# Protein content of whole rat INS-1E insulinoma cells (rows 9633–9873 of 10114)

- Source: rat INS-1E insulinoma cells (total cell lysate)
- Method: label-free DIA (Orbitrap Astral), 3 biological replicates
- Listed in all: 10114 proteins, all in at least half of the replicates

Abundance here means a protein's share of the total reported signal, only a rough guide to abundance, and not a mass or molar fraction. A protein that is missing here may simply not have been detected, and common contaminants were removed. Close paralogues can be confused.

9633. Pacrgl Parkin coregulated like	0.18 ppm
9634. Hdac11 Histone deacetylase 11	0.18 ppm
9635. Znf18 Zinc finger protein 18	0.18 ppm
9636. Fam199x Family with sequence similarity 199, X-linked	0.18 ppm
9637. Spire2 Spire-type actin nucleation factor 2	0.18 ppm
9638. Trpc2 Short transient receptor potential channel 2	0.18 ppm
9639. Anapc16 Anaphase-promoting complex subunit 16	0.18 ppm
9640. Shox2 Short stature homeobox protein 2	0.18 ppm
9641. Kirrel1 Kin of IRRE-like protein 1	0.17 ppm
9642. Gabra2 Gamma-aminobutyric acid receptor subunit alpha-2	0.17 ppm
9643. Taf1d TATA box-binding protein-associated factor RNA polymerase I subunit D	0.17 ppm
9644. Zdhhc15 Palmitoyltransferase	0.17 ppm
9645. Slc25a27 Mitochondrial uncoupling protein 4	0.17 ppm
9646. Hhat Hedgehog acyltransferase	0.17 ppm
9647. Megf11 Multiple EGF-like-domains 11	0.17 ppm, seen in 2 of 3
9648. Fuz Protein fuzzy homolog	0.17 ppm
9649. Fhip1a FHF complex subunit HOOK interacting protein 1A	0.17 ppm
9650. Cacng2 Voltage-dependent calcium channel gamma-2 subunit	0.17 ppm
9651. Ppard Peroxisome proliferator-activated receptor delta	0.17 ppm
9652. C16h19orf44 Similar to human chromosome 19 open reading frame 44	0.17 ppm
9653. Rnf157 E3 ubiquitin ligase Rnf157	0.17 ppm, seen in 2 of 3
9654. Adarb2 Double-stranded RNA-specific editase B2	0.17 ppm
9655. Khnyn KH and NYN domain containing	0.17 ppm
9656. Nuak1 non-specific serine/threonine protein kinase	0.17 ppm
9657. Sobp Sine oculis-binding protein homolog	0.17 ppm
9658. Six5 SIX homeobox 5	0.17 ppm
9659. Tle2 TLE family member 2, transcriptional corepressor	0.17 ppm
9660. N4bp3 Nedd4 binding protein 3	0.17 ppm
9661. Scrt2 Scratch family transcriptional repressor 2	0.17 ppm
9662. Napepld N-acyl-phosphatidylethanolamine-hydrolyzing phospholipase D	0.17 ppm
9663. Znf639 Zinc finger protein 639	0.17 ppm
9664. Ppp1r1b Protein phosphatase 1 regulatory subunit 1B	0.17 ppm
9665. Dse Dermatan sulfate epimerase	0.16 ppm
9666. Robo1 Roundabout guidance receptor 1	0.16 ppm
9667. Slc46a1 Proton-coupled folate transporter	0.16 ppm
9668. Coch Cochlin	0.16 ppm
9669. Ubiad1 UbiA prenyltransferase domain-containing protein 1	0.16 ppm
9670. Zfat Zinc finger and AT hook domain containing	0.16 ppm
9671. Trim68 Tripartite motif containing 68	0.16 ppm
9672. Cyp2j10 unspecific monooxygenase	0.16 ppm
9673. Fosl2 Fos-related antigen 2	0.16 ppm
9674. Ccnyl1 Cyclin Y-like 1	0.16 ppm
9675. Tmem151b Transmembrane protein 151B	0.16 ppm
9676. Asah2 Neutral ceramidase	0.16 ppm
9677. Mfng MFNG O-fucosylpeptide 3-beta-N-acetylglucosaminyltransferase	0.16 ppm
9678. Kcnq1 Potassium voltage-gated channel subfamily KQT member 1	0.16 ppm
9679. Efna3 Ephrin-A3	0.16 ppm
9680. Rfx7 Regulatory factor X, 7	0.15 ppm
9681. Nphp3 Nephrocystin-3	0.15 ppm
9682. Tubb1 Tubulin beta chain	0.15 ppm
9683. Rhpn1 Rhophilin, Rho GTPase binding protein 1	0.15 ppm
9684. Orai1 Calcium release-activated calcium channel protein 1	0.15 ppm
9685. Pdik1l Serine/threonine-protein kinase PDIK1L	0.15 ppm
9686. Galk1 Galactokinase	0.15 ppm
9687. Ccdc40 Coiled-coil domain 40 molecular ruler complex subunit	0.15 ppm
9688. Ifgga2l2 Interferon-gamma-inducible GTPase 2 like 2	0.15 ppm
9689. Dnai1 Dynein axonemal intermediate chain 1	0.15 ppm
9690. C13h1orf21 Similar to human chromosome 1 open reading frame 21	0.15 ppm, seen in 2 of 3
9691. Il10rb Tissue factor	0.15 ppm
9692. Slc30a4 Probable proton-coupled zinc antiporter SLC30A4	0.15 ppm
9693. Zfp534l2 Zinc finger protein 534 like 2	0.14 ppm, seen in 2 of 3
9694. Jmjd4 Jumonji domain-containing protein 4	0.14 ppm
9695. Vamp1 Vesicle-associated membrane protein 1	0.14 ppm, seen in 2 of 3
9696. Fam124a Family with sequence similarity 124 member A	0.14 ppm
9697. Asb1 Ankyrin repeat and SOCS box protein 1	0.14 ppm
9698. Ccdc77 Coiled-coil domain containing 77	0.14 ppm
9699. Spata13 Spermatogenesis associated 13	0.14 ppm
9700. Ifrd2 Interferon-related developmental regulator 2	0.14 ppm
9701. Zfp483 Zinc finger protein 483	0.14 ppm
9702. Abca7 ATP-binding cassette sub-family A member 7	0.14 ppm
9703. Nek2 Serine/threonine-protein kinase Nek2	0.14 ppm
9704. Prdm8 PR/SET domain 8	0.14 ppm
9705. Zfp182 Zinc finger protein 182	0.14 ppm
9706. Zbtb18 Zinc finger and BTB domain-containing protein 18	0.14 ppm
9707. Kiaa1328 KIAA1328 homolog	0.14 ppm
9708. Hcn3 Potassium/sodium hyperpolarization-activated cyclic nucleotide-gated channel 3	0.14 ppm, seen in 2 of 3
9709. Hipk1 Homeodomain-interacting protein kinase 1	0.14 ppm
9710. Cyp4v2 Cytochrome P450 4V2	0.13 ppm
9711. Tmem183 Transmembrane protein 183	0.13 ppm
9712. Kbtbd3 Kelch repeat and BTB domain containing 3	0.13 ppm
9713. Btbd6 BTB domain containing 6	0.13 ppm
9714. Zfp418l1 Zinc finger protein 418 like 1	0.13 ppm
9715. Pgap2 Acyltransferase PGAP2	0.13 ppm
9716. Nuak2 NUAK family SNF1-like kinase 2	0.13 ppm, seen in 2 of 3
9717. Otx1 Homeobox protein OTX1	0.13 ppm, seen in 2 of 3
9718. Zfp105 Zinc finger protein 105	0.13 ppm, seen in 2 of 3
9719. Tc2n Tandem C2 domains, nuclear	0.13 ppm
9720. Klf6 Krueppel-like factor 6	0.13 ppm
9721. Elf4 E74 like ETS transcription factor 4	0.13 ppm
9722. Spred3 Sprouty-related, EVH1 domain containing 3	0.12 ppm
9723. Crcp DNA-directed RNA polymerase III subunit RPC9	0.12 ppm, seen in 2 of 3
9724. Ntrk2 BDNF/NT-3 growth factors receptor	0.12 ppm
9725. Wwc2 WW and C2 domain containing 2	0.12 ppm
9726. Nat8b N-acetyltransferase 8B	0.12 ppm
9727. Ypel3 Yippee-like 3	0.12 ppm, seen in 2 of 3
9728. Dmd Dystrophin	0.12 ppm
9729. Cdc25c Cell division cycle 25C	0.12 ppm
9730. Syt14 Synaptotagmin 14	0.12 ppm
9731. Elk3 ETS transcription factor ELK3	0.12 ppm
9732. Tgfa Protransforming growth factor alpha	0.12 ppm, seen in 2 of 3
9733. Atp1b2 Sodium/potassium-transporting ATPase subunit beta-2	0.12 ppm
9734. Slc25a48 Solute carrier family 25, member 48	0.12 ppm
9735. Lto1 LTO1 maturation factor of ABCE1	0.12 ppm
9736. Cdkn3 Cyclin-dependent kinase inhibitor 3	0.12 ppm
9737. Rassf2 Ras association domain-containing protein 2	0.12 ppm
9738. Camta2 Calmodulin binding transcription activator 2	0.12 ppm
9739. Rab15 Ras-related protein Rab-15	0.12 ppm
9740. Sinhcaf SIN3-HDAC complex associated factor	0.12 ppm
9741. Sox4 Transcription factor SOX	0.12 ppm
9742. Mettl8 tRNA N(3)-cytidine methyltransferase	0.12 ppm
9743. Rnf115 Ring finger protein 115	0.11 ppm, seen in 2 of 3
9744. Aldh8a1 2-aminomuconic semialdehyde dehydrogenase	0.11 ppm
9745. Tnks2 Poly [ADP-ribose] polymerase	0.11 ppm
9746. Gli2 GLI family zinc finger 2	0.11 ppm
9747. Sdhaf4 Succinate dehydrogenase assembly factor 4, mitochondrial	0.11 ppm
9748. Galnt9 Polypeptide N-acetylgalactosaminyltransferase	0.11 ppm, seen in 2 of 3
9749. Trim23 E3 ubiquitin-protein ligase TRIM23	0.11 ppm
9750. Tmem184c Transmembrane protein 184C	0.11 ppm
9751. C19h16orf87 Similar to human chromosome 16 open reading frame 87	0.11 ppm
9752. Bcl9l BCL9 like	0.11 ppm
9753. Notch2 Neurogenic locus notch homolog protein 2	0.11 ppm
9754. A0ABK0LPG7 Carbonic anhydrase-related protein 11	0.11 ppm
9755. Nhs NHS actin remodeling regulator	0.11 ppm
9756. Ssbp4 Single stranded DNA binding protein 4	0.11 ppm
9757. Pradc1 Protease-associated domain containing 1	0.11 ppm
9758. Rlbp1 Retinaldehyde-binding protein 1	0.11 ppm
9759. Tmem8b Transmembrane protein 8B	0.11 ppm
9760. Itga1 Integrin alpha-1	0.11 ppm
9761. Shisal1 Shisa N-terminal domain-containing protein	0.11 ppm
9762. Abtb2 Ankyrin repeat and BTB/POZ domain-containing protein 2	0.11 ppm
9763. Aff2 ALF transcription elongation factor 2	0.11 ppm, seen in 2 of 3
9764. Hs6st1 Heparan-sulfate 6-O-sulfotransferase	0.11 ppm
9765. Gata3 GATA binding protein 3	0.1 ppm
9766. Bri3 Membrane protein BRI3	0.1 ppm
9767. Dpep1 Dipeptidase 1	0.1 ppm, seen in 2 of 3
9768. Fbxl2 F-box and leucine-rich repeat protein 2	0.1 ppm
9769. Crb3 Crumbs cell polarity complex component 3	0.1 ppm
9770. Zfp617 Zinc finger protein 617	0.1 ppm
9771. Skp2 S-phase kinase associated protein 2	0.1 ppm
9772. Mkks Molecular chaperone MKKS	0.1 ppm
9773. Zbtb48 Zinc finger and BTB domain-containing protein 48	0.098 ppm
9774. Nxpe3 Neurexophilin and PC-esterase domain family, member 3	0.098 ppm
9775. Podxl Podocalyxin	0.098 ppm
9776. Stoml1 Stomatin-like protein 1	0.098 ppm
9777. Btbd7 BTB/POZ domain-containing protein 7	0.097 ppm
9778. Jph3 Junctophilin	0.097 ppm, seen in 2 of 3
9779. Dusp8 Dual specificity protein phosphatase 8	0.097 ppm
9780. Fancm RNA helicase	0.095 ppm
9781. Kcnip3 Calsenilin	0.094 ppm
9782. Hsd17b11 Estradiol 17-beta-dehydrogenase 11	0.094 ppm
9783. LOC108348302 Zinc finger protein 709-like	0.094 ppm
9784. Tnfaip1 BTB/POZ domain-containing adapter for CUL3-mediated RhoA degradation protein 2	0.093 ppm
9785. Ralgds Ral guanine nucleotide dissociation stimulator	0.092 ppm
9786. C5h1orf50 Similar to human chromosome 1 open reading frame 50	0.092 ppm, seen in 2 of 3
9787. Atp13a2 Polyamine-transporting ATPase 13A2	0.09 ppm
9788. Sema6b Semaphorin-6B	0.09 ppm
9789. Hpdl 4-hydroxyphenylpyruvate dioxygenase-like protein	0.09 ppm
9790. Mxd4 Max dimerization protein 4	0.09 ppm
9791. Pak5 Serine/threonine-protein kinase PAK 5	0.089 ppm
9792. Unc93b1 Protein unc-93 homolog B1	0.089 ppm
9793. Tfcp2l1 Transcription factor CP2-like 1	0.089 ppm
9794. Plpp2 Phospholipid phosphatase 2	0.088 ppm
9795. Sema3e Semaphorin 3E	0.086 ppm, seen in 2 of 3
9796. Gk5 Glycerol kinase 5	0.086 ppm
9797. Acsf2 Medium-chain acyl-CoA ligase ACSF2, mitochondrial	0.085 ppm
9798. Sstr3 Somatostatin receptor type 3	0.085 ppm
9799. Kcnn2 Potassium calcium-activated channel subfamily N member 2	0.085 ppm
9800. Gal3st1 Galactose-3-O-sulfotransferase 1	0.083 ppm
9801. C1qa Complement C1q subcomponent subunit A	0.083 ppm
9802. Sprtn DNA-dependent metalloprotease SPRTN	0.083 ppm
9803. Adcy5 Adenylate cyclase type 5	0.082 ppm
9804. Slc2a9 Solute carrier family 2 member 9	0.082 ppm
9805. Ppia-ps13 Peptidyl-prolyl cis-trans isomerase	0.081 ppm
9806. Otulinl Inactive ubiquitin thioesterase OTULINL	0.081 ppm
9807. Zfp954 Zinc finger protein 954	0.08 ppm
9808. Zfp39 Zinc finger protein 39	0.08 ppm, seen in 2 of 3
9809. Tnfrsf1a Tumor necrosis factor receptor superfamily member 1A	0.08 ppm
9810. Camta1 Calmodulin binding transcription activator 1	0.079 ppm
9811. Chac1 Glutathione-specific gamma-glutamylcyclotransferase 1	0.079 ppm, seen in 2 of 3
9812. Zfand2a AN1-type zinc finger protein 2A	0.079 ppm, seen in 2 of 3
9813. Xrcc3 DNA repair protein	0.078 ppm
9814. Endov Endonuclease V	0.078 ppm
9815. Adam12 ADAM metallopeptidase domain 12	0.078 ppm, seen in 2 of 3
9816. Fbln2 Fibulin-2	0.078 ppm
9817. St6gal1 Beta-galactoside alpha-2,6-sialyltransferase 1	0.078 ppm
9818. Hbegf Proheparin-binding EGF-like growth factor	0.077 ppm
9819. Fancf FA complementation group F	0.077 ppm
9820. Hemk1 peptide chain release factor N(5)-glutamine methyltransferase	0.076 ppm
9821. Tuba8 Tubulin alpha-8 chain	0.076 ppm
9822. Slc35d2 Solute carrier family 35 member D2	0.075 ppm, seen in 2 of 3
9823. Pgap6 Post-GPI attachment to proteins 6	0.075 ppm
9824. Pttg1 Securin	0.075 ppm
9825. Brinp1 BMP/retinoic acid-inducible neural-specific protein 1	0.074 ppm
9826. Slc45a4 Solute carrier family 45, member 4	0.073 ppm
9827. Fhl4 Four and a half LIM domains protein 1	0.073 ppm
9828. Fam43a Family with sequence similarity 43, member A	0.073 ppm
9829. Tamalin General receptor for phosphoinositides 1-associated scaffold protein	0.072 ppm
9830. Josd1 Josephin-1	0.071 ppm
9831. Irs1 Insulin receptor substrate 1	0.07 ppm
9832. Foxa3 Hepatocyte nuclear factor 3-gamma	0.07 ppm, seen in 2 of 3
9833. Serping1 Plasma protease C1 inhibitor	0.07 ppm
9834. Znf394 Zinc finger protein 394	0.07 ppm
9835. Socs4 Suppressor of cytokine signaling 4	0.07 ppm
9836. Mphosph9 M-phase phosphoprotein 9	0.07 ppm
9837. Fstl3 Follistatin-related protein 3	0.069 ppm
9838. Trpt1 2'-phosphotransferase	0.069 ppm
9839. Zeb1 Zinc finger E-box-binding homeobox 1	0.068 ppm
9840. Col9a1 Collagen type IX alpha 1 chain	0.068 ppm
9841. Mrnip MRN complex interacting protein	0.067 ppm
9842. Smad9 Mothers against decapentaplegic homolog 9	0.067 ppm
9843. Nsun3 NOP2/Sun RNA methyltransferase 3	0.067 ppm, seen in 2 of 3
9844. Dpp10 Inactive dipeptidyl peptidase 10	0.066 ppm
9845. Ahr Aryl hydrocarbon receptor	0.066 ppm
9846. Zbtb25 Zinc finger and BTB domain-containing protein 25	0.066 ppm
9847. Gpr19 G protein-coupled receptor 19	0.066 ppm
9848. Dcbld2 Discoidin, CUB and LCCL domain-containing protein 2	0.065 ppm
9849. Zxdc ZXD family zinc finger C	0.065 ppm
9850. Csf1 Macrophage colony-stimulating factor 1	0.065 ppm
9851. Zfyve28 Lateral signaling target protein 2 homolog	0.065 ppm
9852. Spsb3 SPRY domain-containing SOCS box protein 3	0.064 ppm
9853. Hapstr1 HUWE1 associated protein modifying stress responses	0.063 ppm
9854. Ankrd26 Ankyrin repeat domain containing 26	0.063 ppm
9855. Cldn7 Claudin-7	0.062 ppm
9856. Pax5 Paired box 5	0.061 ppm
9857. LOC134480797 Zinc finger protein 717-like	0.061 ppm
9858. Tm6sf1 Transmembrane 6 superfamily member 1	0.061 ppm
9859. Mbp Myelin basic protein	0.06 ppm
9860. Mplkip M-phase specific PLK1 interacting protein	0.059 ppm
9861. Hectd2 HECT-type E3 ubiquitin transferase	0.058 ppm
9862. Cyp2u1 Cytochrome P450 2U1	0.058 ppm
9863. Akirin1 Akirin 1	0.058 ppm
9864. Spidr Scaffold protein involved in DNA repair	0.057 ppm
9865. Hipk2 Homeodomain interacting protein kinase 2	0.056 ppm
9866. Wipf3 WAS/WASL-interacting protein family member 3	0.056 ppm
9867. Cdadc1 Cytidine and dCMP deaminase domain-containing protein 1	0.056 ppm
9868. Lhx4 LIM homeobox 4	0.056 ppm, seen in 2 of 3
9869. Grm2 Metabotropic glutamate receptor 2	0.056 ppm
9870. Mt1 Metallothionein-1	0.056 ppm, seen in 2 of 3
9871. Iqsec1 IQ motif and SEC7 domain-containing protein 1	0.055 ppm
9872. Ska2 SKA complex subunit 2	0.054 ppm
9873. Cdc14a Cell division cycle 14A	0.054 ppm